== Trypanosoma cruzi Tc00.1047053508175.370, glutamine synthetase [Q4E2W0] ==

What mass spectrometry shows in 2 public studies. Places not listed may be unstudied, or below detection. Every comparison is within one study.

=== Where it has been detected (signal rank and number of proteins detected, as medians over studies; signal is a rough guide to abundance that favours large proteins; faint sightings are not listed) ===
* trypomastigotes | rank 310 of 3400 (1 study)
* epimastigotes | rank 970 of 7500 (1 study)
* amastigotes | rank 910 of 4700 (1 study)
* cultured cells | rank 1000 of 1900 (1 study)